# Excess manganese and polar metabolites in Bacillus subtilis lacking YqgC and superoxide dismutase (negative-mode HILIC)

In Bacillus subtilis, yqgC lies in an operon with sodA, which encodes manganese superoxide dismutase, and the study reports that losing both makes cells hypersensitive to manganese. The double deletion strain was grown in LB and given 0.15 mM MnCl2 for 60 minutes, then compared with untreated cells of the same strain. The study links manganese toxicity to mismetalation of magnesium-dependent chorismate-using enzymes.

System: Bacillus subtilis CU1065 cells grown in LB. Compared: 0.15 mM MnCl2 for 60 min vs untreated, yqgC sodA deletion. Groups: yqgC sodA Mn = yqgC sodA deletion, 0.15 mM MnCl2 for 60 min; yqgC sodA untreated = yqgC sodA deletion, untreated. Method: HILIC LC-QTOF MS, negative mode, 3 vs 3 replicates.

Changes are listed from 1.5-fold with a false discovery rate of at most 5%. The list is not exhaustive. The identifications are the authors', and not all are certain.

Of 68 compounds tested, 20 were higher and 21 lower in “yqgC sodA Mn” than in “yqgC sodA untreated”.

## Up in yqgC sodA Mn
IMP: 130×, q=0.0002; Phenylpyruvic acid: 11×, q=1e-05; Galactitol: 9.1×, q=0.01; Mannitol: 9.1×, q=0.01; 6-Phosphoglucono-1,5-lactone: 6.5×, q=0.0003; UDP-N-acetylglucosamine: 4.6×, q=0.001; cis-Aconitic acid: 4.1×, q=0.003; 4-Hydroxyglutamic acid: 4×, q=0.003; Sedoheptulose 7-phosphate: 3.3×, q=0.005; Hexose phosphate: 3.2×, q=0.01; Deoxyguanosine: 3×, q=0.002; Adenosine: 3×, q=0.002; Propionyl adenylate: 2.8×, q=0.0002; UDP-hexose: 1.9×, q=0.0009; 4-Acetamidobutanal: 1.8×, q=0.009; Glutamylcysteine: 1.8×, q=0.003; 2-Oxoglutaric acid: 1.7×, q=0.003.
2,3-Dihydroxy-2-methylpentanoic acid: 1.6×, q=0.003; 2,3-Dihydroxy-3-methylvaleric acid: 1.6×, q=0.003; Pantoic acid: 1.6×, q=0.003.

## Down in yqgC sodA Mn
N-Acetyl-2,4-diaminobutanoic acid: 20×, q=1e-05; Asparagine: 20×, q=0.0005; Alanyl-alanine: 19×, q=1e-05; Phosphoenolpyruvic acid: 11×, q=0.0002; 4-Methyl-2-oxovaleric acid: 4.7×, q=0.0004; 3-Methyl-2-oxovaleric acid: 4.5×, q=0.0004; 3-Methyl-2-oxobutyric acid: 4.3×, q=0.0001; Pyruvic acid: 4.3×, q=0.007; AICAR: 4×, q=0.005; Aspartate 4-semialdehyde: 3.3×, q=0.0007; Succinic semialdehyde: 3.1×, q=0.003; Succinic acid: 3×, q=0.0007; Methylcitric acid: 2.7×, q=0.0004; Homocitric acid: 2.7×, q=0.0004; Alanine: 2.5×, q=0.0002; 2'-Deoxyadenosine: 2.3×, q=0.002; Glyceric acid: 2.2×, q=0.0007; Arabinose: 2.2×, q=0.02; Hexose: 1.7×, q=0.02.
Glutamic acid: 1.7×, q=0.009; ADP: 1.6×, q=0.005.

IMP rises about 130-fold and phenylpyruvate about 11-fold. The pentose phosphate intermediates 6-phosphoglucono-1,5-lactone and sedoheptulose 7-phosphate also rise, as does hexose phosphate. Phosphoenolpyruvate, asparagine, alanyl-alanine and the branched-chain 2-oxo acids fall by between about 4-fold and 20-fold.